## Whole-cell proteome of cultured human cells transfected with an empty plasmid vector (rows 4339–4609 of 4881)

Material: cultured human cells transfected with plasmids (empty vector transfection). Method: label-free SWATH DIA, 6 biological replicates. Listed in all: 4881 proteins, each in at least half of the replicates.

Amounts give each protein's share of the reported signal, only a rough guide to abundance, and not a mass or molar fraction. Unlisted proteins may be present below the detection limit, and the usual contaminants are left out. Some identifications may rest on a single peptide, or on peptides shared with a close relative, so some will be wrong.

| rank | symbol | description | abundance (ppm) |
| --- | --- | --- | --- |
| 4339 | COL5A2 | Collagen alpha-2(V) chain | 3 |
| 4340 | DIP2A | Disco-interacting protein 2 homolog A | 3 |
| 4341 | RB1CC1 | RB1-inducible coiled-coil protein 1 | 3 |
| 4342 | RFX1 | MHC class II regulatory factor RFX1 | 3 |
| 4343 | LRSAM1 | E3 ubiquitin-protein ligase LRSAM1 | 3 |
| 4344 | SMG9 | Nonsense-mediated mRNA decay factor SMG9 | 3 |
| 4345 | VCPIP1 | Deubiquitinating protein VCPIP1 | 3 |
| 4346 | SASH3 | SAM and SH3 domain-containing protein 3 | 3 |
| 4347 | MAP4K4 | Mitogen-activated protein kinase kinase kinase kinase 4 | 3 |
| 4348 | HERC2 | E3 ubiquitin-protein ligase HERC2 | 3 |
| 4349 | NFKB2 | Nuclear factor NF-kappa-B p100 subunit | 3 |
| 4350 | TNFAIP8 | Tumor necrosis factor alpha-induced protein 8 | 3 |
| 4351 | MRC2 | C-type mannose receptor 2 | 3 |
| 4352 | ALG2 | Alpha-1,3/1,6-mannosyltransferase ALG2 | 3 |
| 4353 | JMJD7 | Bifunctional peptidase and (3S)-lysyl hydroxylase JMJD7 | 3 |
| 4354 | SLC4A1 | Band 3 anion transport protein | 3 |
| 4355 | GSTT1 | Glutathione S-transferase theta-1 | 3 |
| 4356 | PTPN18 | Tyrosine-protein phosphatase non-receptor type 18 | 3 |
| 4357 | RBPMS2 | RNA-binding protein with multiple splicing 2 | 3 |
| 4358 | ATRX | Transcriptional regulator ATRX | 3 |
| 4359 | HK3 | Hexokinase-3 | 2.9 |
| 4360 | PTPRE | Receptor-type tyrosine-protein phosphatase epsilon | 2.9 |
| 4361 | ITPKB | Inositol-trisphosphate 3-kinase B | 2.9 |
| 4362 | SBF1 | Myotubularin-related protein 5 | 2.9 |
| 4363 | ERICH1 | Glutamate-rich protein 1 | 2.9 |
| 4364 | KANK2 | KN motif and ankyrin repeat domain-containing protein 2 | 2.9 |
| 4365 | AP4B1 | AP-4 complex subunit beta-1 | 2.9 |
| 4366 | NES | Nestin | 2.9 |
| 4367 | EPHB4 | Ephrin type-B receptor 4 | 2.9 |
| 4368 | BLTP3A | Bridge-like lipid transfer protein family member 3A | 2.9 |
| 4369 | ASPM | Abnormal spindle-like microcephaly-associated protein | 2.9 |
| 4370 | ARL6IP1 | ADP-ribosylation factor-like protein 6-interacting protein 1 | 2.9 |
| 4371 | ZBTB33 | Transcriptional regulator Kaiso | 2.9 |
| 4372 | MNAT1 | CDK-activating kinase assembly factor MAT1 | 2.9 |
| 4373 | RBL1 | Retinoblastoma-like protein 1 | 2.9 |
| 4374 | DDAH2 | Putative hydrolase DDAH2 | 2.9 |
| 4375 | ARHGEF7 | Rho guanine nucleotide exchange factor 7 | 2.9 |
| 4376 | MYO5A | Unconventional myosin-Va | 2.9 |
| 4377 | PGM5 | Phosphoglucomutase-like protein 5 | 2.9 |
| 4378 | HPS5 | BLOC-2 complex member HPS5 | 2.9 |
| 4379 | UBAP1 | Ubiquitin-associated protein 1 | 2.9 |
| 4380 | ZFYVE16 | Zinc finger FYVE domain-containing protein 16 | 2.9 |
| 4381 | SUGP1 | SURP and G-patch domain-containing protein 1 | 2.9 |
| 4382 | VPS9D1 | VPS9 domain-containing protein 1 | 2.9 |
| 4383 | GCC2 | GRIP and coiled-coil domain-containing protein 2 | 2.9 |
| 4384 | PARVB | Beta-parvin | 2.8 |
| 4385 | PRKACA | cAMP-dependent protein kinase catalytic subunit alpha | 2.8 |
| 4386 | POLR2D | DNA-directed RNA polymerase II subunit RPB4 | 2.8 |
| 4387 | CELF2 | CUGBP Elav-like family member 2 | 2.8 |
| 4388 | NAGLU | Alpha-N-acetylglucosaminidase | 2.8 |
| 4389 | HDAC5 | Histone deacetylase 5 | 2.8 |
| 4390 | CPNE2 | Copine-2 | 2.8 |
| 4391 | CTSS | Cathepsin S | 2.8 |
| 4392 | AHCYL1 | S-adenosylhomocysteine hydrolase-like protein 1 | 2.8 |
| 4393 | CNOT4 | CCR4-NOT transcription complex subunit 4 | 2.8 |
| 4394 | FMNL1 | Formin-like protein 1 | 2.8 |
| 4395 | STK38 | Serine/threonine-protein kinase 38 | 2.8 |
| 4396 | DGKZ | Diacylglycerol kinase zeta | 2.8 |
| 4397 | NUF2 | Kinetochore protein Nuf2 | 2.8 |
| 4398 | ELMO2 | Engulfment and cell motility protein 2 | 2.8 |
| 4399 | CASP10 | Caspase-10 | 2.8 |
| 4400 | BSDC1 | BSD domain-containing protein 1 | 2.8 |
| 4401 | YIPF6 | Protein YIPF6 | 2.8 |
| 4402 | PDE4D | 3',5'-cyclic-AMP phosphodiesterase 4D | 2.8 |
| 4403 | GLIPR2 | Golgi-associated plant pathogenesis-related protein 1 | 2.8 |
| 4404 | LAMA1 | Laminin subunit alpha-1 | 2.8 |
| 4405 | ARMC5 | Armadillo repeat-containing protein 5 | 2.8 |
| 4406 | RNF169 | E3 ubiquitin-protein ligase RNF169 | 2.7 |
| 4407 | MTMR8 | Phosphatidylinositol-3,5-bisphosphate 3-phosphatase MTMR8 | 2.7 |
| 4408 | PLD1 | Phospholipase D1 | 2.7 |
| 4409 | RAB12 | Ras-related protein Rab-12 | 2.7 |
| 4410 | MED27 | Mediator of RNA polymerase II transcription subunit 27 | 2.7 |
| 4411 | RPP14 | Ribonuclease P protein subunit p14 | 2.7 |
| 4412 | IL1B | Interleukin-1 beta | 2.7 |
| 4413 | HPS6 | BLOC-2 complex member HPS6 | 2.7 |
| 4414 | SCIN | Scinderin | 2.7 |
| 4415 | WAC | WW domain-containing adapter protein with coiled-coil | 2.7 |
| 4416 | AGFG1 | Arf-GAP domain and FG repeat-containing protein 1 | 2.7 |
| 4417 | KIFAP3 | Kinesin-associated protein 3 | 2.7 |
| 4418 | SCRN3 | Secernin-3 | 2.7 |
| 4419 | PRKD1 | Serine/threonine-protein kinase D1 | 2.7 |
| 4420 | TSSC4 | U5 small nuclear ribonucleoprotein TSSC4 | 2.7 |
| 4421 | AGTPBP1 | Cytosolic carboxypeptidase 1 | 2.7 |
| 4422 | RRP7A | Ribosomal RNA-processing protein 7 homolog A | 2.7 |
| 4423 | IAH1 | Isoamyl acetate-hydrolyzing esterase 1 homolog | 2.7 |
| 4424 | RIOK2 | Serine/threonine-protein kinase RIO2 | 2.7 |
| 4425 | ABCB8 | Mitochondrial potassium channel ATP-binding subunit | 2.7 |
| 4426 | LAT | Linker for activation of T-cells family member 1 | 2.7 |
| 4427 | SCYL3 | Protein-associating with the carboxyl-terminal domain of ezrin | 2.6 |
| 4428 | BNIP3 | BCL2/adenovirus E1B 19 kDa protein-interacting protein 3 | 2.6 |
| 4429 | PLEKHA7 | Pleckstrin homology domain-containing family A member 7 | 2.6 |
| 4430 | ICAM1 | Intercellular adhesion molecule 1 | 2.6 |
| 4431 | ZNF787 | Zinc finger protein 787 | 2.6 |
| 4432 | OBSL1 | Obscurin-like protein 1 | 2.6 |
| 4433 | ESPL1 | Separin | 2.6 |
| 4434 | TTC28 | Tetratricopeptide repeat protein 28 | 2.6 |
| 4435 | PPCDC | Phosphopantothenoylcysteine decarboxylase | 2.6 |
| 4436 | BUB1B | Mitotic checkpoint serine/threonine-protein kinase BUB1 beta | 2.6 |
| 4437 | LRRC20 | Leucine-rich repeat-containing protein 20 | 2.6 |
| 4438 | WDR55 | WD repeat-containing protein 55 | 2.6 |
| 4439 | NR2C2AP | Nuclear receptor 2C2-associated protein | 2.6 |
| 4440 | ITGAM | Integrin alpha-M | 2.6 |
| 4441 | TRAPPC2L | Trafficking protein particle complex subunit 2-like protein | 2.6 |
| 4442 | TBL1XR1 | F-box-like/WD repeat-containing protein TBL1XR1 | 2.6 |
| 4443 | SORBS1 | Sorbin and SH3 domain-containing protein 1 | 2.6 |
| 4444 | UGT8 | 2-hydroxyacylsphingosine 1-beta-galactosyltransferase | 2.6 |
| 4445 | IVNS1ABP | Influenza virus NS1A-binding protein | 2.6 |
| 4446 | GGA3 | ADP-ribosylation factor-binding protein GGA3 | 2.6 |
| 4447 | ASAP1 | Arf-GAP with SH3 domain, ANK repeat and PH domain-containing protein 1 | 2.6 |
| 4448 | TRAF1 | TNF receptor-associated factor 1 | 2.6 |
| 4449 | CRELD2 | Protein disulfide isomerase CRELD2 | 2.6 |
| 4450 | FTL | Ferritin light chain | 2.6 |
| 4451 | ALG11 | GDP-Man:Man(3)GlcNAc(2)-PP-Dol alpha-1,2-mannosyltransferase | 2.6 |
| 4452 | RUBCN | Run domain Beclin-1-interacting and cysteine-rich domain-containing protein | 2.5 |
| 4453 | DPYSL4 | Dihydropyrimidinase-related protein 4 | 2.5 |
| 4454 | HDAC4 | Histone deacetylase 4 | 2.5 |
| 4455 | THAP12 | 52 kDa repressor of the inhibitor of the protein kinase | 2.5 |
| 4456 | POLG | DNA polymerase subunit gamma-1 | 2.5 |
| 4457 | THG1L | Probable tRNA(His) guanylyltransferase | 2.5 |
| 4458 | IFT25 | Intraflagellar transport protein 25 homolog | 2.5 |
| 4459 | PLA2G4A | Cytosolic phospholipase A2 | 2.5 |
| 4460 | GP2 | Pancreatic secretory granule membrane major glycoprotein GP2 | 2.5 |
| 4461 | HIVEP1 | Zinc finger protein 40 | 2.5 |
| 4462 | CPM | Carboxypeptidase M | 2.5 |
| 4463 | ENOSF1 | Mitochondrial enolase superfamily member 1 | 2.5 |
| 4464 | CDCA2 | Cell division cycle-associated protein 2 | 2.5 |
| 4465 | HMOX1 | Heme oxygenase 1 | 2.5 |
| 4466 | C4BPA | C4b-binding protein alpha chain | 2.5 |
| 4467 | TRADD | Tumor necrosis factor receptor type 1-associated DEATH domain protein | 2.5 |
| 4468 | ITGB7 | Integrin beta-7 | 2.5 |
| 4469 | CAP2 | Adenylyl cyclase-associated protein 2 | 2.5 |
| 4470 | SMUG1 | Single-strand selective monofunctional uracil DNA glycosylase | 2.5 |
| 4471 | COMMD8 | COMM domain-containing protein 8 | 2.5 |
| 4472 | DUOXA2 | Dual oxidase maturation factor 2 | 2.5 |
| 4473 | LAMB3 | Laminin subunit beta-3 | 2.4 |
| 4474 | PRICKLE2 | Prickle-like protein 2 | 2.4 |
| 4475 | JADE1 | Protein Jade-1 | 2.4 |
| 4476 | NLRP2 | NACHT, LRR and PYD domains-containing protein 2 | 2.4 |
| 4477 | ASCC1 | Activating signal cointegrator 1 complex subunit 1 | 2.4 |
| 4478 | RDH10 | Retinol dehydrogenase 10 | 2.4 |
| 4479 | SHTN1 | Shootin-1 | 2.4 |
| 4480 | USF1 | Upstream stimulatory factor 1 | 2.4 |
| 4481 | ZNF592 | Zinc finger protein 592 | 2.4 |
| 4482 | PREPL | Prolyl endopeptidase-like | 2.4 |
| 4483 | NHERF2 | Na(+)/H(+) exchange regulatory cofactor NHE-RF2 | 2.4 |
| 4484 | BMP1 | Bone morphogenetic protein 1 | 2.4 |
| 4485 | HELB | DNA helicase B | 2.4 |
| 4486 | IREB2 | Iron-responsive element-binding protein 2 | 2.4 |
| 4487 | GGT5 | Glutathione hydrolase 5 proenzyme | 2.4 |
| 4488 | TSEN15 | tRNA-splicing endonuclease subunit Sen15 | 2.4 |
| 4489 | RRAGB | Ras-related GTP-binding protein B | 2.4 |
| 4490 | BLOC1S6 | Biogenesis of lysosome-related organelles complex 1 subunit 6 | 2.4 |
| 4491 | DYM | Dymeclin | 2.4 |
| 4492 | KIF3A | Kinesin-like protein KIF3A | 2.3 |
| 4493 | WDR37 | WD repeat-containing protein 37 | 2.3 |
| 4494 | GGA1 | ADP-ribosylation factor-binding protein GGA1 | 2.3 |
| 4495 | ZCRB1 | Zinc finger CCHC-type and RNA-binding motif-containing protein 1 | 2.3 |
| 4496 | ITGA4 | Integrin alpha-4 | 2.3 |
| 4497 | TRAPPC13 | Trafficking protein particle complex subunit 13 | 2.3 |
| 4498 | YPEL5 | Protein yippee-like 5 | 2.3 |
| 4499 | HEATR5A | HEAT repeat-containing protein 5A | 2.3 |
| 4500 | ARHGDIB | Rho GDP-dissociation inhibitor 2 | 2.3 |
| 4501 | MTMR10 | Myotubularin-related protein 10 | 2.3 |
| 4502 | RPP25 | Ribonuclease P protein subunit p25 | 2.3 |
| 4503 | CEBPA | CCAAT/enhancer-binding protein alpha | 2.3 |
| 4504 | RASGRP2 | RAS guanyl-releasing protein 2 | 2.3 |
| 4505 | MLKL | Mixed lineage kinase domain-like protein | 2.3 |
| 4506 | SETMAR | Histone-lysine N-methyltransferase SETMAR | 2.3 |
| 4507 | ZNF451 | E3 SUMO-protein ligase ZNF451 | 2.3 |
| 4508 | KDM5A | Lysine-specific demethylase 5A | 2.3 |
| 4509 | LHPP | Phospholysine phosphohistidine inorganic pyrophosphate phosphatase | 2.3 |
| 4510 | CFAP298 | Cilia- and flagella-associated protein 298 | 2.3 |
| 4511 | MGAT5 | Alpha-1,6-mannosylglycoprotein 6-beta-N-acetylglucosaminyltransferase A | 2.3 |
| 4512 | ZBTB1 | Zinc finger and BTB domain-containing protein 1 | 2.3 |
| 4513 | CFI | Complement factor I | 2.3 |
| 4514 | TRIO | Triple functional domain protein | 2.3 |
| 4515 | NLRP3 | NACHT, LRR and PYD domains-containing protein 3 | 2.3 |
| 4516 | OSTM1 | Osteopetrosis-associated transmembrane protein 1 | 2.3 |
| 4517 | CSNK1E | Casein kinase I isoform epsilon | 2.3 |
| 4518 | TBC1D24 | TBC1 domain family member 24 | 2.3 |
| 4519 | TLK2 | Serine/threonine-protein kinase tousled-like 2 | 2.2 |
| 4520 | COMMD1 | COMM domain-containing protein 1 | 2.2 |
| 4521 | NSL1 | Kinetochore-associated protein NSL1 homolog | 2.2 |
| 4522 | CA1 | Carbonic anhydrase 1 | 2.2 |
| 4523 | KANK4 | KN motif and ankyrin repeat domain-containing protein 4 | 2.2 |
| 4524 | TSC22D4 | TSC22 domain family protein 4 | 2.2 |
| 4525 | GOLM1 | Golgi membrane protein 1 | 2.2 |
| 4526 | OTULIN | Ubiquitin thioesterase otulin | 2.2 |
| 4527 | NUDT2 | Bis(5'-nucleosyl)-tetraphosphatase [asymmetrical] | 2.2 |
| 4528 | TMF1 | TATA element modulatory factor | 2.2 |
| 4529 | VPS28 | Vacuolar protein sorting-associated protein 28 homolog | 2.2 |
| 4530 | CCNK | Cyclin-K | 2.2 |
| 4531 | FUCA2 | Plasma alpha-L-fucosidase | 2.2 |
| 4532 | FNBP1L | Formin-binding protein 1-like | 2.2 |
| 4533 | SYNPO2 | Synaptopodin-2 | 2.2 |
| 4534 | MLF2 | Myeloid leukemia factor 2 | 2.2 |
| 4535 | KAT8 | Histone acetyltransferase KAT8 | 2.2 |
| 4536 | AGAP1 | Arf-GAP with GTPase, ANK repeat and PH domain-containing protein 1 | 2.2 |
| 4537 | PRSS57 | Serine protease 57 | 2.2 |
| 4538 | TMED8 | Protein TMED8 | 2.2 |
| 4539 | TMEM106B | Transmembrane protein 106B | 2.2 |
| 4540 | SLC27A3 | Long-chain fatty acid transport protein 3 | 2.2 |
| 4541 | ACAD10 | Acyl-CoA dehydrogenase family member 10 | 2.2 |
| 4542 | CASP2 | Caspase-2 | 2.2 |
| 4543 | VAT1L | Synaptic vesicle membrane protein VAT-1 homolog-like | 2.2 |
| 4544 | SIPA1L3 | Signal-induced proliferation-associated 1-like protein 3 | 2.2 |
| 4545 | SH3BP5L | SH3 domain-binding protein 5-like | 2.2 |
| 4546 | KRT19 | Keratin, type I cytoskeletal 19 | 2.2 |
| 4547 | XPNPEP2 | Xaa-Pro aminopeptidase 2 | 2.2 |
| 4548 | LGALS3 | Galectin-3 | 2.2 |
| 4549 | WAPL | Wings apart-like protein homolog | 2.2 |
| 4550 | MX1 | Interferon-induced GTP-binding protein Mx1 | 2.2 |
| 4551 | PRODH | Proline dehydrogenase 1, mitochondrial | 2.2 |
| 4552 | PLA2G2A | Phospholipase A2, membrane associated | 2.2 |
| 4553 | EVI2B | Protein EVI2B | 2.2 |
| 4554 | DOCK10 | Dedicator of cytokinesis protein 10 | 2.2 |
| 4555 | OXCT1 | Succinyl-CoA:3-ketoacid coenzyme A transferase 1, mitochondrial | 2.1 |
| 4556 | VWF | von Willebrand factor | 2.1 |
| 4557 | FNDC3A | Fibronectin type-III domain-containing protein 3A | 2.1 |
| 4558 | FAM91A1 | Protein FAM91A1 | 2.1 |
| 4559 | COL14A1 | Collagen alpha-1(XIV) chain | 2.1 |
| 4560 | ABHD11 | sn-1-specific diacylglycerol lipase ABHD11 | 2.1 |
| 4561 | MCL1 | Induced myeloid leukemia cell differentiation protein Mcl-1 | 2.1 |
| 4562 | TIMM23 | Mitochondrial import inner membrane translocase subunit Tim23 | 2.1 |
| 4563 | NEDD4 | E3 ubiquitin-protein ligase NEDD4 | 2.1 |
| 4564 | LCAT | Phosphatidylcholine-sterol acyltransferase | 2.1 |
| 4565 | MLST8 | Target of rapamycin complex subunit LST8 | 2.1 |
| 4566 | RAB38 | Ras-related protein Rab-38 | 2.1 |
| 4567 | CTSA | Lysosomal protective protein | 2.1 |
| 4568 | SPARC | SPARC | 2.1 |
| 4569 | NEU1 | Sialidase-1 | 2.1 |
| 4570 | EMC9 | ER membrane protein complex subunit 9 | 2.1 |
| 4571 | BCR | Breakpoint cluster region protein | 2.1 |
| 4572 | TRMU | Mitochondrial tRNA-specific 2-thiouridylase 1 | 2.1 |
| 4573 | PRKD2 | Serine/threonine-protein kinase D2 | 2.1 |
| 4574 | KIF2C | Kinesin-like protein KIF2C | 2.1 |
| 4575 | IQSEC1 | IQ motif and SEC7 domain-containing protein 1 | 2.1 |
| 4576 | MMP14 | Matrix metalloproteinase-14 | 2.1 |
| 4577 | ZFP36L1 | mRNA decay activator protein ZFP36L1 | 2.1 |
| 4578 | TENT4B | Terminal nucleotidyltransferase 4B | 2.1 |
| 4579 | GXYLT1 | Glucoside xylosyltransferase 1 | 2.1 |
| 4580 | NDUFB2 | NADH dehydrogenase [ubiquinone] 1 beta subcomplex subunit 2, mitochondrial | 2 |
| 4581 | FOXO1 | Forkhead box protein O1 | 2 |
| 4582 | MAPRE3 | Microtubule-associated protein RP/EB family member 3 | 2 |
| 4583 | PXDN | Peroxidasin homolog | 2 |
| 4584 | CHEK1 | Serine/threonine-protein kinase Chk1 | 2 |
| 4585 | IRS2 | Insulin receptor substrate 2 | 2 |
| 4586 | SH3GLB2 | Endophilin-B2 | 2 |
| 4587 | TMEM245 | Transmembrane protein 245 | 2 |
| 4588 | SIK3 | Serine/threonine-protein kinase SIK3 | 2 |
| 4589 | BIN2 | Bridging integrator 2 | 2 |
| 4590 | STXBP5 | Syntaxin-binding protein 5 | 2 |
| 4591 | PMS2 | Mismatch repair endonuclease PMS2 | 2 |
| 4592 | CPT1A | Carnitine O-palmitoyltransferase 1, liver isoform | 2 |
| 4593 | POGLUT1 | Protein O-glucosyltransferase 1 | 2 |
| 4594 | MCUR1 | Mitochondrial calcium uniporter regulator 1 | 2 |
| 4595 | CDK13 | Cyclin-dependent kinase 13 | 2 |
| 4596 | MSR1 | Macrophage scavenger receptor types I and II | 2 |
| 4597 | CLDN18 | Claudin-18 | 2 |
| 4598 | MORF4L1 | Mortality factor 4-like protein 1 | 2 |
| 4599 | MYH3 | Myosin-3 | 2 |
| 4600 | MPC1 | Mitochondrial pyruvate carrier 1 | 2 |
| 4601 | TTC7A | Tetratricopeptide repeat protein 7A | 1.9 |
| 4602 | PCYOX1L | Prenylcysteine oxidase 1-like | 1.9 |
| 4603 | TUSC2 | Tumor suppressor candidate 2 | 1.9 |
| 4604 | ATAD3B | ATPase family AAA domain-containing protein 3B | 1.9 |
| 4605 | ZNF644 | Zinc finger protein 644 | 1.9 |
| 4606 | CCN1 | CCN family member 1 | 1.9 |
| 4607 | FGD3 | FYVE, RhoGEF and PH domain-containing protein 3 | 1.9 |
| 4608 | DTL | Denticleless protein homolog | 1.9 |
| 4609 | DIP2B | Disco-interacting protein 2 homolog B | 1.9 |